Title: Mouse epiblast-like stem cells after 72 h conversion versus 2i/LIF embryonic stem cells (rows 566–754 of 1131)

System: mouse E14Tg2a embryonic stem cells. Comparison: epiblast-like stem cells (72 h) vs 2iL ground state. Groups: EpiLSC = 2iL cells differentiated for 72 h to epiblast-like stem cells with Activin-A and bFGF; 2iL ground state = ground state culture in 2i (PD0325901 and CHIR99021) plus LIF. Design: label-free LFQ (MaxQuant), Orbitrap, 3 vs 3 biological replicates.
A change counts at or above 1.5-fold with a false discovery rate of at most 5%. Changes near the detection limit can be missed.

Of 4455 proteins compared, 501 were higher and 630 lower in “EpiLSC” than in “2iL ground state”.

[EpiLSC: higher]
symbol	protein	fold_change	replicates_agreeing
Gfm2	Ribosome-releasing factor 2, mitochondrial	1.9×	3/3
E2f4	Transcription factor E2F4	1.9×	3/3
Pmm1	Phosphomannomutase 1	1.9×	3/3
Ctbp2	C-terminal-binding protein 2	1.9×	3/3
Aldh1b1	Aldehyde dehydrogenase X, mitochondrial	1.9×	2/2
Flot2	Flotillin-2	1.9×	3/3
Ppp2r2d	Serine/threonine-protein phosphatase 2A 55 kDa regulatory subunit B delta isoform	1.9×	3/3
Fbxl18	F-box and leucine-rich repeat protein 18	1.9×	3/3
Sdf4	45 kDa calcium-binding protein	1.9×	3/3
Arid3b	AT-rich interactive domain-containing protein 3B	1.9×	2/2
Atl2	Atlastin-2	1.9×	3/3
Prmt9	Protein arginine N-methyltransferase 9	1.9×	3/3
Rdh11	Retinol dehydrogenase 11	1.9×	3/3
Rttn	Rotatin	1.9×	3/3
Mcl1	Induced myeloid leukemia cell differentiation protein Mcl-1 homolog	1.8×	3/3
Slx9	Ribosome biogenesis protein SLX9 homolog	1.8×	3/3
Lgals3	Galectin-3	1.8×	3/3
Dars2	Aspartate--tRNA ligase, mitochondrial	1.8×	3/3
Gpd2	Glycerol-3-phosphate dehydrogenase, mitochondrial	1.8×	3/3
Polr2l	DNA-directed RNA polymerases I, II, and III subunit RPABC5	1.8×	3/3
Prdx6	Peroxiredoxin-6	1.8×	3/3
Ska3	SKA complex subunit 3	1.8×	3/3
Dtx3l	E3 ubiquitin-protein ligase DTX3L	1.8×	3/3
Slc3a2	Amino acid transporter heavy chain SLC3A2	1.8×	3/3
Plcg1	1-phosphatidylinositol 4,5-bisphosphate phosphodiesterase gamma-1	1.8×	3/3
Aasdhppt	L-aminoadipate-semialdehyde dehydrogenase-phosphopantetheinyl transferase	1.8×	3/3
Espl1	Separin	1.8×	3/3
Clns1a	Methylosome subunit pICln	1.8×	3/3
Cmss1	Protein CMSS1	1.8×	3/3
Ldb1	LIM domain-binding protein 1	1.8×	3/3
Cnn2	Calponin-2	1.8×	3/3
Gpd1l	Glycerol-3-phosphate dehydrogenase 1-like protein	1.8×	3/3
Ptbp2	Polypyrimidine tract-binding protein 2	1.8×	3/3
Pfkm	ATP-dependent 6-phosphofructokinase, muscle type	1.8×	3/3
Rest	RE1-silencing transcription factor	1.8×	3/3
Ireb2	Iron-responsive element-binding protein 2	1.8×	3/3
Tdp1	Tyrosyl-DNA phosphodiesterase 1	1.8×	3/3
Myef2	Myelin expression factor 2	1.8×	3/3
Atxn10	Ataxin-10	1.8×	3/3
Tubb6	Tubulin beta-6 chain	1.8×	3/3
Spcs3	Signal peptidase complex subunit 3	1.8×	3/3
Fgd1	FYVE, RhoGEF and PH domain-containing protein 1	1.8×	3/3
Tcea3	Transcription elongation factor A protein 3	1.8×	3/3
Znhit6	Box C/D snoRNA protein 1	1.8×	3/3
Gemin5	Gem-associated protein 5	1.8×	3/3
L1td1	LINE-1 type transposase domain-containing protein 1	1.8×	3/3
Dgkz	Diacylglycerol kinase zeta	1.8×	3/3
Uri1	Unconventional prefoldin RPB5 interactor	1.8×	3/3
Gins4	DNA replication complex GINS protein SLD5	1.8×	3/3
Nle1	Notchless protein homolog 1	1.8×	3/3
Ube2v1	Ubiquitin-conjugating enzyme E2 variant 1	1.8×	3/3
Irgm1	Immunity-related GTPase family M protein 1	1.8×	3/3
Hmmr	Hyaluronan mediated motility receptor	1.7×	3/3
Inppl1	Phosphatidylinositol 3,4,5-trisphosphate 5-phosphatase 2	1.7×	3/3
Dpcd	Protein DPCD	1.7×	3/3
Usp15	Ubiquitin carboxyl-terminal hydrolase 15	1.7×	3/3
Mapk14	Mitogen-activated protein kinase 14	1.7×	3/3
Dus2	tRNA-dihydrouridine(20) synthase [NAD(P)+]-like	1.7×	3/3
Prmt7	Protein arginine N-methyltransferase 7	1.7×	3/3
Ate1	Arginyl-tRNA--protein transferase 1	1.7×	3/3
Acadl	Long-chain specific acyl-CoA dehydrogenase, mitochondrial	1.7×	3/3
Dppa5a	Developmental pluripotency-associated protein 5A	1.7×	3/3
Polr3a	DNA-directed RNA polymerase	1.7×	3/3
Taf4	TATA-box binding protein associated factor 4	1.7×	2/2
Elac2	Zinc phosphodiesterase ELAC protein 2	1.7×	3/3
Tpx2	Targeting protein for Xklp2	1.7×	3/3
Marchf5	E3 ubiquitin-protein ligase MARCHF5	1.7×	3/3
Gemin6	Gem-associated protein 6	1.7×	3/3
Ints11	Integrator complex subunit 11	1.7×	3/3
Phgdh	D-3-phosphoglycerate dehydrogenase	1.7×	3/3
Srm	Spermidine synthase	1.7×	3/3
Larp1	La-related protein 1	1.7×	3/3
Denr	Density-regulated protein	1.7×	3/3
Sec63	Translocation protein SEC63 homolog	1.7×	3/3
Nudt4	Diphosphoinositol polyphosphate phosphohydrolase 2	1.7×	3/3
Myh10	Myosin-10	1.7×	3/3
Ptk7	Inactive tyrosine-protein kinase 7	1.7×	3/3
Sdhaf2	Succinate dehydrogenase assembly factor 2, mitochondrial	1.7×	3/3
Mapk3	Mitogen-activated protein kinase 3	1.7×	3/3
Zmym2	Zinc finger MYM-type protein 2	1.7×	3/3
Gclc	Glutamate--cysteine ligase catalytic subunit	1.7×	3/3
Thop1	Thimet oligopeptidase	1.7×	3/3
Galk1	Galactokinase	1.7×	3/3
Ube2h	Ubiquitin-conjugating enzyme E2 H	1.7×	3/3
Mest	Mesoderm-specific transcript protein	1.7×	2/2
Chaf1a	Chromatin assembly factor 1 subunit A	1.7×	3/3
Pcyox1l	Prenylcysteine oxidase 1-like	1.7×	3/3
Guk1	Guanylate kinase	1.7×	3/3
Mrpl33	Large ribosomal subunit protein bL33m	1.7×	3/3
Gapvd1	GTPase-activating protein and VPS9 domain-containing protein 1	1.7×	3/3
Cox6b1	Cytochrome c oxidase subunit 6B1	1.7×	3/3
Carmil1	F-actin-uncapping protein LRRC16A	1.7×	3/3
Ube2s	Ubiquitin-conjugating enzyme E2 S	1.7×	3/3
Pls1	Plastin-1	1.7×	3/3

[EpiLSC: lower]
symbol	name	fold_change	replicates_agreeing
Arih2	E3 ubiquitin-protein ligase ARIH2	2.2×	3/3
Upp1	Uridine phosphorylase 1	2.2×	3/3
Rpp25	Ribonuclease P protein subunit p25	2.2×	3/3
Tuba4a	Tubulin alpha-4A chain	2.2×	3/3
Nqo1	NAD(P)H dehydrogenase [quinone] 1	2.2×	3/3
Csrp1	Cysteine and glycine-rich protein 1	2.2×	3/3
Kyat3	Kynurenine--oxoglutarate transaminase 3	2.2×	3/3
Snx6	Sorting nexin-6	2.2×	3/3
Grtp1	Growth hormone-regulated TBC protein 1	2.2×	3/3
Kank2	KN motif and ankyrin repeat domain-containing protein 2	2.2×	2/2
Dock6	Dedicator of cytokinesis protein 6	2.2×	3/3
Cyb5r1	NADH-cytochrome b5 reductase 1	2.2×	3/3
Map1lc3b	Microtubule-associated protein 1 light chain 3 beta	2.2×	3/3
Ankmy2	Ankyrin repeat and MYND domain-containing protein 2	2.2×	3/3
Tigar	Fructose-2,6-bisphosphatase TIGAR	2.1×	3/3
Nanp	N-acylneuraminate-9-phosphatase	2.1×	2/2
Dennd10	DENN domain-containing protein 10	2.1×	3/3
Cope	Coatomer subunit epsilon	2.1×	3/3
Tor1aip2	Torsin-1A-interacting protein 2	2.1×	3/3
Cyrib	CYFIP-related Rac1 interactor B	2.1×	3/3
Amt	Aminomethyltransferase, mitochondrial	2.1×	3/3
Brd1	Bromodomain-containing protein 1	2.1×	3/3
Hsd17b10	3-hydroxyacyl-CoA dehydrogenase type-2	2.1×	3/3
Cd63	CD63 antigen	2.1×	3/3
Tbc1d13	TBC1 domain family member 13	2.1×	3/3
Mical1	[F-actin]-monooxygenase MICAL1	2.1×	3/3
Grsf1	G-rich sequence factor 1	2.1×	3/3
Tubb2b	Tubulin beta-2B chain	2.1×	3/3
Pkn1	Serine/threonine-protein kinase N1	2.1×	3/3
Ccdc22	Coiled-coil domain-containing protein 22	2.1×	3/3
Klhl22	Kelch-like protein 22	2.1×	3/3
Dera	Deoxyribose-phosphate aldolase	2.1×	3/3
Plcb3	1-phosphatidylinositol 4,5-bisphosphate phosphodiesterase beta-3	2.1×	3/3
Slc6a6	Sodium- and chloride-dependent taurine transporter	2.1×	2/2
Dpm3	Dolichol-phosphate mannosyltransferase subunit 3	2.1×	2/2
Brwd1	Bromodomain and WD repeat-containing protein 1	2.1×	2/2
Stag1	Cohesin subunit SA-1	2.1×	3/3
Lactb2	Endoribonuclease LACTB2	2×	3/3
Eps8	Epidermal growth factor receptor kinase substrate 8	2×	3/3
Llgl2	LLGL scribble cell polarity complex component 2	2×	3/3
Coro7	Coronin-7	2×	3/3
Atg4b	Cysteine protease ATG4B	2×	3/3
Zfp936	Zinc finger protein 936	2×	3/3
Acaa1a/Acaa1b	3-ketoacyl-CoA thiolase A, peroxisomal	2×	3/3
Bag5	BAG family molecular chaperone regulator 5	2×	2/2
Hagh	Hydroxyacylglutathione hydrolase, mitochondrial	2×	3/3
Scd2	Stearoyl-CoA desaturase 2	2×	3/3
Rnf181	E3 ubiquitin-protein ligase RNF181	2×	3/3
Aldoc	Fructose-bisphosphate aldolase C	2×	3/3
Tst	Thiosulfate sulfurtransferase	2×	3/3
Niban1	Protein Niban 1	2×	3/3
H2afy2	Histone H2A	2×	3/3
Rab5b	Ras-related protein Rab-5B	2×	3/3
Prrc2b	Protein PRRC2B	2×	3/3
Nhsl3	NHS-like protein 3	2×	2/2
Mtf2	Metal-response element-binding transcription factor 2	2×	3/3
H2az1/H2az2	Histone H2A.Z	2×	3/3
Wdr62	WD repeat-containing protein 62	1.9×	2/2
Sec11a	Signal peptidase complex catalytic subunit SEC11A	1.9×	3/3
Fnbp1	Formin-binding protein 1	1.9×	3/3
Rxrb/Rxra/Rxrg	Retinoic acid receptor RXR-beta	1.9×	2/2
Anp32a	Acidic leucine-rich nuclear phosphoprotein 32 family member A	1.9×	3/3
Qdpr	Dihydropteridine reductase	1.9×	3/3
Clic1	Chloride intracellular channel protein 1	1.9×	3/3
Cbs	Cystathionine beta-synthase	1.9×	3/3
Dnpep	Aspartyl aminopeptidase	1.9×	3/3
Acsl1	Long-chain-fatty-acid--CoA ligase 1	1.9×	3/3
Cpped1	Serine/threonine-protein phosphatase CPPED1	1.9×	3/3
Patz1	POZ (BTB) and AT hook-containing zinc finger 1	1.9×	3/3
Tmem231	Transmembrane protein 231	1.9×	3/3
Tada3	Transcriptional adapter 3	1.9×	2/2
Prkar2a	cAMP-dependent protein kinase type II-alpha regulatory subunit	1.9×	3/3
Acads	Short-chain specific acyl-CoA dehydrogenase, mitochondrial	1.9×	3/3
Snx1	Sorting nexin-1	1.9×	3/3
Itpk1	Inositol-tetrakisphosphate 1-kinase	1.9×	3/3
Gls	Glutaminase kidney isoform, mitochondrial	1.9×	3/3
Ivns1abp	Influenza virus NS1A-binding protein homolog	1.9×	3/3
Gcdh	Glutaryl-CoA dehydrogenase, mitochondrial	1.9×	3/3
Kdm4a	Lysine-specific demethylase 4A	1.9×	3/3
Uqcrb	Cytochrome b-c1 complex subunit 7	1.9×	3/3
Dhtkd1	2-oxoadipate dehydrogenase complex component E1	1.9×	3/3
Ephx2	Bifunctional epoxide hydrolase 2	1.9×	3/3
Rab18	Ras-related protein Rab-18	1.9×	3/3
Coro1b	Coronin-1B	1.9×	3/3
Diaph3	Protein diaphanous homolog 3	1.9×	3/3
Aldh16a1	Aldehyde dehydrogenase family 16 member A1	1.9×	3/3
Maged1	Melanoma-associated antigen D1	1.9×	3/3
Vps35l	VPS35 endosomal protein-sorting factor-like	1.9×	3/3
Stat3	Signal transducer and activator of transcription 3	1.9×	3/3
Zfx	Zinc finger X-chromosomal protein	1.9×	3/3
Glyr1	Cytokine-like nuclear factor N-PAC	1.9×	3/3
Septin9	Septin-9	1.9×	3/3
Acadm	Medium-chain specific acyl-CoA dehydrogenase, mitochondrial	1.9×	3/3
Hus1	Checkpoint protein HUS1	1.9×	3/3
Cnpy3	Protein canopy homolog 3	1.9×	3/3